## FYB (FYB protein) in Homo sapiens

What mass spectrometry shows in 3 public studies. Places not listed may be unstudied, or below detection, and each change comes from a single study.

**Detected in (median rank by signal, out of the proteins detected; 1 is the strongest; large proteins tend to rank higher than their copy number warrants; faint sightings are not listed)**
• leukocytes [rank 370 of 880 (1 study)]
• macrophages [rank 2300 of 3900 (1 study)]

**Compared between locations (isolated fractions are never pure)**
• nucleus vs cytosol, resting cells, in Homo sapiens CD4+ T cells: 2.6x lower (n=3)
• membrane/organelle fraction vs cytosol, resting cells, in Homo sapiens CD4+ T cells: 1.4x lower (n=3)